Title: Rat left ventricle 4 hours after 13.5-minute ischemia-reperfusion without preconditioning versus baseline

Rats had the left anterior descending coronary artery occluded for 13.5 minutes and then reperfused, without preconditioning, and left ventricular tissue was collected 4 hours later. Baseline tissue came from rats sampled immediately after the chest was opened. In this model the insult is reported to produce myocardial necrosis.

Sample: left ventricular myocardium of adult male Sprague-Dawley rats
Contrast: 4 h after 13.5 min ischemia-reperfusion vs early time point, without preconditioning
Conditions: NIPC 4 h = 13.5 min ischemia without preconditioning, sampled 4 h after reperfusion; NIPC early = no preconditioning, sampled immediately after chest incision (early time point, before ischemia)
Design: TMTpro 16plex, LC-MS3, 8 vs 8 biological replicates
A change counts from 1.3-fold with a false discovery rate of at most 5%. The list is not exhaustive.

Of 3266 proteins compared, 184 were higher and 20 lower in “NIPC 4 h” than in “NIPC early”.

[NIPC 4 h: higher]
Protein S100-A9 (S100a9) [A0A0H2UHJ1]  18×, 8/8 agree, q=3e-06
Myeloperoxidase (Mpo) [A0A0G2K1A2]  13×, 4/4 agree, q=0.003
CRAMP (Camp) [Q71KM5]  11×, 4/4 agree, q=0.002
Protein S100-A8 (S100a8) [P50115]  8.8×, 8/8 agree, q=4e-05
Glycoprotein IIb (Q7M075)  8×, 8/8 agree, q=1e-05
Serine protease inhibitor A3M (Serpina3m) [F1LR92]  6.9×, 7/8 agree, q=0.04
Thrombospondin 1 (Thbs1) [A0A0G2JV24]  6.6×, 8/8 agree, q=3e-06
Platelet factor 4 (Pf4) [P06765]  6.5×, 8/8 agree, q=0.0001
Proz protein (Proz) [B1H253]  5.9×, 4/4 agree, q=0.003
C4b-binding protein alpha chain (C4bpa) [Q63514]  5.8×, 4/4 agree, q=2e-05
Lysozyme C-1 (Lyz1) [P00697]  5.8×, 4/4 agree, q=0.003
Coagulation factor V (F5) [A0A0G2K3W2]  5.3×, 4/4 agree, q=0.0008
Neutrophilic granule protein (Ngp) [D3ZY96]  5.1×, 8/8 agree, q=0.0003
Coagulation factor X (F10) [Q63207]  5.1×, 4/4 agree, q=0.003
Integrin beta (Itgb3) [A0A0G2JWK0]  4.8×, 8/8 agree, q=3e-05
Platelet glycoprotein Ib beta chain (Gp1bb) [Q9JJM7]  4.7×, 4/4 agree, q=0.0004
FERM domain-containing kindlin 3 (Fermt3) [B2GVB9]  4.6×, 8/8 agree, q=3e-05
Serpina3n-like protein (E0A3N4)  4.5×, 8/8 agree, q=6e-06
Fibrinogen beta chain (Fgb) [P14480]  4.2×, 8/8 agree, q=0.0001
Fibrinogen alpha chain (Fga) [Q7TQ70]  4.2×, 8/8 agree, q=8e-05
Vitronectin (Vtn) [Q62905]  4.2×, 8/8 agree, q=3e-05
Fibrinogen gamma chain (Fgg) [P02680]  3.7×, 8/8 agree, q=4e-05
Apolipoprotein C-I (Apoc1) [P19939]  3.5×, 8/8 agree, q=3e-05
Plasminogen (Plg) [Q01177]  3.5×, 8/8 agree, q=5e-05
Protein Z-dependent protease inhibitor (Serpina10) [Q62975]  3.4×, 8/8 agree, q=5e-05
Major urinary protein (P02761)  3.1×, 8/8 agree, q=0.002
Prothrombin (F2) [A0A8I6ABS3]  2.9×, 8/8 agree, q=8e-05
Angiotensinogen (Agt) [P01015]  2.9×, 8/8 agree, q=2e-05
Pentaxin (crp) [H6X2Z3]  2.9×, 4/4 agree, q=0.001
Vitamin D-binding protein (Gc) [Q68FY4]  2.8×, 8/8 agree, q=3e-05
Heat shock 70 kDa protein 1A (Hspa1a) [P0DMW0]  2.7×, 8/8 agree, q=7e-06
Complement factor I (Cfi) [A0A8I6AAQ9]  2.7×, 8/8 agree, q=0.0002
Carboxypeptidase B2 (Cpb2) [Q9EQV9]  2.7×, 8/8 agree, q=3e-05
Chymotrypsin-like elastase family member 1 (Cela1) [A0A8I5ZY98]  2.7×, 4/4 agree, q=0.0008
Coronin-1A (Coro1a) [Q91ZN1]  2.7×, 8/8 agree, q=5e-05
Igh-6 protein (Igh-6) [Q3B8R4]  2.7×, 8/8 agree, q=0.002
Serum amyloid A protein (Saa4) [Q5M878]  2.7×, 8/8 agree, q=0.0009
Tubulin beta chain (Tubb1) [M0R8B6]  2.6×, 8/8 agree, q=0.0001
Beta-2-glycoprotein 1 (Apoh) [Q5I0M1]  2.6×, 8/8 agree, q=5e-05
Alpha-1-acid glycoprotein (Orm1) [P02764]  2.6×, 8/8 agree, q=0.0002
Apolipoprotein C-II (Apoc2) [G3V8D4]  2.6×, 8/8 agree, q=2e-05
C4b-binding protein beta chain (C4bpb) [A0A5C5]  2.6×, 4/4 agree, q=0.04
Fetuin-B (Fetub) [Q9QX79]  2.5×, 8/8 agree, q=3e-05
Apolipoprotein E (Apoe) [Q6PAH0]  2.5×, 8/8 agree, q=5e-05
Complement C4A (C4a) [Q6MG79]  2.5×, 8/8 agree, q=1e-05
RCG33981, isoform CRA_a (Serpinf2) [Q68FT8]  2.5×, 4/4 agree, q=0.01
Serum paraoxonase/arylesterase 1 (Pon1) [P55159]  2.5×, 8/8 agree, q=9e-05
Serpin family A member 4 (Serpina4) [A0A8I5ZZZ2]  2.5×, 8/8 agree, q=5e-05
Clusterin (Clu) [A0A0G2K259]  2.5×, 8/8 agree, q=8e-05
Apolipoprotein B-100 (Apob) [A0A8I6AJ20]  2.5×, 8/8 agree, q=6e-06
Solute carrier family 43 member 1 (Slc43a1) [A0A8I6AC62]  2.5×, 8/8 agree, q=0.0008
Histidine-rich glycoprotein (Hrg) [A0A0G2K3G0]  2.4×, 8/8 agree, q=0.0002
Hemoglobin subunit beta-1 (Hbb) [P02091]  2.4×, 8/8 agree, q=4e-05
Cfh protein (LOC100361907) [Q5FVP9]  2.4×, 8/8 agree, q=1e-05
Hemoglobin alpha, adult chain 1 (Hba-a3) [A0A0A0MP82]  2.4×, 8/8 agree, q=0.0001
Carbonic anhydrase 2 (Ca2) [P27139]  2.4×, 8/8 agree, q=3e-05
Complement C3 (C3) [M0RBJ7]  2.4×, 8/8 agree, q=0.0006
Plasma protease C1 inhibitor (Serping1) [Q6P734]  2.4×, 8/8 agree, q=9e-05
Anion exchange protein (Slc4a1) [Q5U329]  2.3×, 8/8 agree, q=9e-05
Complement factor H-related 1 (Cfhr1) [F7ESI5]  2.3×, 8/8 agree, q=0.0004
Protein-glutamine gamma-glutamyltransferase (Epb42) [B5DF57]  2.3×, 8/8 agree, q=8e-05
Hemopexin (Hpx) [P20059]  2.3×, 8/8 agree, q=3e-05
Inter alpha-trypsin inhibitor, heavy chain 4 (Itih4) [Q5EBC0]  2.3×, 8/8 agree, q=4e-05
Alpha-1-macroglobulin (A1m) [Q63041]  2.3×, 8/8 agree, q=5e-05
Ig gamma-2B chain C region (Igh-1a) [P20761]  2.3×, 8/8 agree, q=0.001
Protein-ribulosamine 3-kinase (Fn3krp) [B2RYN1]  2.3×, 4/4 agree, q=0.001
Alpha-2-HS-glycoprotein (Ahsg) [P24090]  2.3×, 8/8 agree, q=0.0002
Inter-alpha-trypsin inhibitor heavy chain H3 (Itih3) [A0A8I6GKX5]  2.3×, 8/8 agree, q=6e-05
Alpha-2-glycoprotein 1, zinc (Azgp1) [Q3B8R6]  2.3×, 8/8 agree, q=0.0004
Ceruloplasmin (Cp) [A0A0G2K9I6]  2.3×, 8/8 agree, q=0.0001
Alpha-1-antiproteinase (Serpina1) [P17475]  2.2×, 8/8 agree, q=4e-05
Alpha-1-inhibitor 3 (A1i3) [P14046]  2.2×, 8/8 agree, q=0.002
Haptoglobin (Hp) [P06866]  2.2×, 8/8 agree, q=0.05
Complement C5 (C5) [A0A8I5ZDN9]  2.2×, 8/8 agree, q=2e-05
Complement inhibitory factor H (Cfh) [Q91YB6]  2.2×, 8/8 agree, q=9e-05
Complement factor B (Cfb) [G3V615]  2.2×, 8/8 agree, q=0.0002
Fibronectin (Fn1) [F1LST1]  2.2×, 8/8 agree, q=0.0001
Serine protease inhibitor A3K (Serpina3k) [P05545]  2.2×, 8/8 agree, q=0.0002
Similar to RIKEN cDNA 1300017J02 (Inhca) [A0A8I6AEF9]  2.2×, 8/8 agree, q=0.001
Complement component C9 (C9) [Q62930]  2.2×, 8/8 agree, q=2e-05
Murinoglobulin-1 (Mug1) [Q03626]  2.2×, 8/8 agree, q=0.0005
Vitamin K-dependent protein S (Pros1) [M0R5R0]  2.2×, 8/8 agree, q=5e-05
Ig-like domain-containing protein (ENSRNOG00000063148) [A0A8I6AEV5]  2.2×, 8/8 agree, q=0.003
Ig-like domain-containing protein (ENSRNOG00000064589) [A0A8I6A4U0]  2.2×, 4/4 agree, q=0.02
Cystatin kininogen-type domain-containing protein (Q63581)  2.2×, 8/8 agree, q=3e-05
Carboxylesterase 1C (Ces1c) [P10959]  2.2×, 7/8 agree, q=0.002
Insulin-like growth factor-binding protein complex acid labile subunit (Igfals) [P35859]  2.1×, 7/8 agree, q=0.001
Beta-glo (Hbb-b1) [Q6PDU6]  2.1×, 8/8 agree, q=0.0001
Afamin (Afm) [G3V9R9]  2.1×, 8/8 agree, q=0.0001
Ighg protein (Ighg) [Q569B4]  2.1×, 8/8 agree, q=0.05
Adiponectin a (C1qb) [G3V7N9]  2.1×, 8/8 agree, q=0.0002
Uncharacterized protein (A0A8I5ZV52)  2.1×, 4/4 agree, q=0.02
LOC299567 protein (LOC299567) [Q5I0H8]  2.1×, 8/8 agree, q=0.0002
Heme oxygenase 1 (Hmox1) [P06762]  2.1×, 4/4 agree, q=0.002
Inter-alpha-trypsin inhibitor heavy chain 2 (Itih2) [D3ZFH5]  2.1×, 8/8 agree, q=0.0002
Corticosteroid-binding globulin (Serpina6) [P31211]  2.1×, 7/8 agree, q=0.001
Carbonic anhydrase 1 (Ca1) [B0BNN3]  2×, 8/8 agree, q=8e-05
Ab1-021 (Serpina3l) [Q7TMB9]  2×, 8/8 agree, q=0.001
Actin-binding Rho-activating protein (Abra) [Q8K4K7]  2×, 4/4 agree, q=0.001
Glia maturation factor gamma (Gmfg) [Q80T18]  2×, 4/4 agree, q=0.01
Pentaxin (sap) [H6X2Z8]  2×, 8/8 agree, q=0.0005
Protein kinase C alpha type (Prkca) [A0A8I6G952]  2×, 4/4 agree, q=0.0008
Coagulation factor IX (F9) [P16296]  2×, 4/4 agree, q=0.007
C3 and PZP-like, alpha-2-macroglobulin domain-containing 8 (Cpamd8) [A0A8I6AG69]  1.9×, 8/8 agree, q=0.0005
Complement C8 alpha chain (C8a) [A0A8I5ZRH5]  1.9×, 8/8 agree, q=0.0002
Blood group Rh(D) polypeptide (Rhd) [O88298]  1.9×, 8/8 agree, q=0.001
Extracellular matrix protein 1 (Ecm1) [A0A8I6A022]  1.9×, 4/4 agree, q=0.04
Dematin actin-binding protein (Dmtn) [A0A8I5ZXT2]  1.9×, 4/4 agree, q=0.006
Ras-related C3 botulinum toxin substrate 2 (Rho family, small GTP binding protein Rac2) (Rac2) [Q5U1Y2]  1.9×, 8/8 agree, q=0.002
Globin c2 (Hba-a2) [A0A1K0FUH3]  1.9×, 8/8 agree, q=0.0001
Apolipoprotein A-I (Apoa1) [P04639]  1.9×, 8/8 agree, q=0.0005
Phosphoglycerate mutase (Bpgm) [Q7TP58]  1.9×, 8/8 agree, q=0.0004
Opioid growth factor receptor (Ogfr) [A0A8I6AME6]  1.9×, 4/4 agree, q=0.02
Protein-glutamine gamma-glutamyltransferase (F13a1) [G3V811]  1.9×, 8/8 agree, q=0.001
Protein-serine/threonine kinase (Pdk4) [G3V778]  1.8×, 8/8 agree, q=0.0006
Acetyl-CoA carboxylase 1 (Acaca) [A0A8I6AJY1]  1.8×, 4/4 agree, q=0.05
Interleukin-1 receptor accessory protein (Il1rap) [F1M9B9]  1.8×, 4/4 agree, q=0.01
von Willebrand factor (Vwf) [F1M957]  1.8×, 4/4 agree, q=0.01
Induced myeloid leukemia cell differentiation protein Mcl-1 homolog (Mcl1) [Q9Z1P3]  1.8×, 4/4 agree, q=0.05
Lymphocyte-specific protein 1 (Lsp1) [A0A8I6GJU8]  1.8×, 4/4 agree, q=0.01
Gelsolin (Gsn) [Q68FP1]  1.8×, 8/8 agree, q=0.003
Stomatin (Stom) [A0A8I5ZV26]  1.8×, 8/8 agree, q=0.0004
Inter-alpha trypsin inhibitor, heavy chain 1 (Predicted), isoform CRA_a (Itih1) [B2RYM3]  1.8×, 8/8 agree, q=0.0002
Transthyretin (Ttr) [P02767]  1.8×, 7/8 agree, q=0.02
Ankyrin 1 (Ank1) [A0A8I6GAS7]  1.8×, 8/8 agree, q=0.0001
Apolipoprotein A-IV (Apoa4) [P02651]  1.8×, 7/8 agree, q=0.003
LOC500183 protein (LOC500183) [Q4KM66]  1.8×, 8/8 agree, q=0.03
55 kDa erythrocyte membrane protein (LOC652956) [Q5BK33]  1.8×, 8/8 agree, q=0.0004
Apolipoprotein A-II (Apoa2) [P04638]  1.8×, 8/8 agree, q=0.004
Heparin cofactor 2 (Serpind1) [Q64268]  1.8×, 7/8 agree, q=0.02
NADH dehydrogenase [ubiquinone] 1 beta subcomplex subunit 1 (Ndufb1) [P0DN35]  1.7×, 8/8 agree, q=3e-05
Coagulation factor XII (F12) [D3ZTE0]  1.7×, 8/8 agree, q=0.002
Ficolin (Collagen/fibrinogen domain containing) 1 (Fcna) [Q5M8B4]  1.7×, 8/8 agree, q=0.0008
Nucleolar RNA helicase 2 (Ddx21) [Q3B8Q1]  1.7×, 4/4 agree, q=0.03
Beta-adducin (Add2) [Q05764]  1.7×, 4/4 agree, q=0.002
Intercellular adhesion molecule 1 (Icam1) [Q00238]  1.7×, 4/4 agree, q=0.04
Glucose-6-phosphate 1-dehydrogenase (G6pdx) [P05370]  1.7×, 8/8 agree, q=0.0003
Mannan-binding lectin serine peptidase 2 (Masp2) [A2VCV7]  1.7×, 4/4 agree, q=0.01
Coactosin-like protein (Cotl1) [B0BNA5]  1.6×, 8/8 agree, q=0.0003
Rab GTPase-binding effector protein 1 (Rabep1) [A0A8I5ZKK4]  1.6×, 4/4 agree, q=0.04
GM2 activator protein (rGM2AP) [Q8CJH4]  1.6×, 4/4 agree, q=0.03
Alpha-synuclein (Snca) [A0A8I5ZKK9]  1.6×, 4/4 agree, q=0.03
Retinoic acid receptor responder 2 (Rarres2) [F7FP65]  1.6×, 4/4 agree, q=0.002
NADH-ubiquinone oxidoreductase chain 1 (ND1) [A0A0A1FZN1]  1.6×, 8/8 agree, q=0.0003
Glutathione peroxidase 3 (Gpx3) [P23764]  1.5×, 8/8 agree, q=0.0003
Transforming growth factor-beta-induced protein ig-h3 (Tgfbi) [D4A8G5]  1.5×, 4/4 agree, q=0.01
Xin actin-binding repeat-containing 1 (Xirp1) [A0A8I5YBK9]  1.5×, 8/8 agree, q=1e-05
Triadin (Trdn) [A0A0G2JU95]  1.5×, 8/8 agree, q=0.0005
Spectrin, alpha, erythrocytic 1 (Spta1) [D4A678]  1.5×, 8/8 agree, q=0.0005
Spectrin, beta, erythrocytic (Sptb) [A0A8I6AWM3]  1.5×, 8/8 agree, q=0.0004
Antithrombin-III (Serpinc1) [Q5M7T5]  1.5×, 8/8 agree, q=0.0005
Serine/threonine-protein phosphatase PP1-alpha catalytic subunit (Ppp1ca) [P62138]  1.5×, 7/8 agree, q=0.05
Wiskott-Aldrich syndrome protein family member (Wasf2) [Q5FWU0]  1.5×, 4/4 agree, q=0.03
Copine-1 (Cpne1) [D4A1R8]  1.5×, 4/4 agree, q=0.005
Interferon-induced protein with tetratricopeptide repeats 1B-like (Ifit1bl) [A0A096MJ38]  1.5×, 4/4 agree, q=0.04
Lymphocyte cytosolic protein 1 (Lcp1) [A0A8I6G984]  1.5×, 8/8 agree, q=0.005
Annexin A1 (Anxa1) [P07150]  1.5×, 7/8 agree, q=0.03
Ubiquitin specific protease 8 (Predicted) (Usp8) [D3ZN39]  1.4×, 4/4 agree, q=0.03
Casein kinase I isoform delta (Csnk1d) [A0A8I6AHE0]  1.4×, 4/4 agree, q=0.01
Exocyst complex component 3 (Exoc3) [Q62825]  1.4×, 4/4 agree, q=0.02
Rho GDP dissociation inhibitor beta (Arhgdib) [A0A8I5ZXI2]  1.4×, 7/8 agree, q=0.02
Splicing factor 3B, subunit 6 (Sf3b6) [M0R835]  1.4×, 4/4 agree, q=0.04
Oxysterol-binding protein-like 8 (Osbpl8) [A0A8I6A2N1]  1.4×, 4/4 agree, q=0.04
Ankyrin repeat domain-containing protein 1 (Ankrd1) [A0A8I6A0X3]  1.4×, 8/8 agree, q=0.0005
Complement component 7 (Q9ERF0)  1.4×, 8/8 agree, q=0.004
Telethonin (Tcap) [A6HIS0]  1.4×, 8/8 agree, q=0.001
Ubiquitinyl hydrolase 1 (Otud6b) [D3ZGY2]  1.4×, 4/4 agree, q=0.01
Ras-related protein Rab-27A (Rab27a) [P23640]  1.4×, 4/4 agree, q=0.007
Argonaute RISC component 1 (Ago1) [D4AC38]  1.4×, 4/4 agree, q=0.03
Transmembrane protein 242 (Tmem242) [D4A7K0]  1.4×, 4/4 agree, q=0.03
Protein 4.1 (Epb41) [D3ZIP3]  1.4×, 8/8 agree, q=0.007
NAD(P)(+)--arginine ADP-ribosyltransferase (Art4) [F1MA10]  1.4×, 4/4 agree, q=0.02
Kinesin-like protein (Kif2a) [F1M8L1]  1.4×, 4/4 agree, q=0.02
Glutamate--cysteine ligase catalytic subunit (Gclc) [A0A8I5ZU55]  1.4×, 4/4 agree, q=0.02
Serpin family F member 1 (Serpinf1) [A0A8J8XL70]  1.4×, 7/8 agree, q=0.04
SEC63 homolog, protein translocation regulator (Sec63) [A0A0G2JUJ9]  1.4×, 4/4 agree, q=0.01
RCG55135, isoform CRA_b (Tln1) [G3V852]  1.4×, 8/8 agree, q=0.004
Histone H1.4 (H1-4) [P15865]  1.4×, 8/8 agree, q=0.002
Glycophorin-C (Gypc) [A0A8I6A530]  1.4×, 7/8 agree, q=0.02
Myosin-9 (Myh9) [A0A8J8XU90]  1.3×, 7/8 agree, q=0.01
Catalase (Cat) [P04762]  1.3×, 8/8 agree, q=0.0001
Beta-2-microglobulin (B2m) [P07151]  1.3×, 4/4 agree, q=0.03
Carbonic anhydrase 14 (Ca14) [A0A8I6AM42]  1.3×, 4/4 agree, q=0.05
Tropomyosin alpha-3 chain (Tpm3) [Q63610]  1.3×, 8/8 agree, q=0.004

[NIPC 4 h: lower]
Uncharacterized protein (A0A8I6B4A1)  6.5×, 4/4 agree, q=0.02
RCSD domain-containing 1 (Rcsd1) [F1M4V3]  1.9×, 8/8 agree, q=0.0003
Non-specific serine/threonine protein kinase (Sik3) [M0RD40]  1.5×, 4/4 agree, q=0.007
Collagen type VI alpha 2 chain (Col6a2) [A0A8I6ALT7]  1.5×, 8/8 agree, q=0.0007
Apolipoprotein B editing complex 2 (Predicted), isoform CRA_a (Apobec2) [B4F789]  1.5×, 7/8 agree, q=0.03
Proline dehydrogenase (Prodh1) [F1MAR6]  1.5×, 8/8 agree, q=0.04
DM1 protein kinase (Dmpk) [A0A8I6ANX6]  1.4×, 4/4 agree, q=0.01
Collagen type VI alpha 1 chain (Col6a1) [D3ZUL3]  1.4×, 8/8 agree, q=0.0001
Cysteine-rich protein 1 (Crip1) [P63255]  1.4×, 8/8 agree, q=0.007
SPARC-like protein 1 (Sparcl1) [P24054]  1.4×, 8/8 agree, q=0.004
Collagen type V alpha 2 chain (Col5a2) [A0A8I6AII1]  1.4×, 4/4 agree, q=0.05
Collagen type VI alpha 6 chain (Col6a6) [D3ZL10]  1.4×, 7/8 agree, q=0.003
WAS/WASL-interacting protein family member 3 (Wipf3) [Q9Z0G8]  1.4×, 4/4 agree, q=0.03
Ankyrin repeat and SOCS box protein 2 (Asb2) [Q5U2S6]  1.4×, 8/8 agree, q=0.005
Adaptin ear-binding coat-associated protein 1 (Necap1) [P69682]  1.4×, 8/8 agree, q=0.002
Mimecan (Ogn) [D3ZVB7]  1.3×, 7/8 agree, q=0.02
Serine hydrolase-like 2 (Serhl2) [D4A071]  1.3×, 8/8 agree, q=0.01
Collagen type VI alpha 3 chain (Col6a3) [A0A8I6AHL9]  1.3×, 8/8 agree, q=0.004
Zinc finger BED-type containing 5 (Zbed5) [D3ZTR5]  1.3×, 8/8 agree, q=0.01
Creatine kinase B-type (Ckb) [P07335]  1.3×, 8/8 agree, q=0.03

Neutrophil granule proteins (S100-A8/A9, myeloperoxidase, cathelicidin CRAMP, lysozyme, neutrophilic granule protein) rise strongly, along with platelet proteins and plasma coagulation factors (fibrinogen, factors V and X, prothrombin, plasminogen), consistent with early inflammatory infiltration and thrombosis in reperfused injured myocardium. Several collagen V and VI chains are modestly lower. The comparison also spans 4 hours of anaesthesia and surgery, and plasma proteins partly reflect blood and edema fluid in the tissue.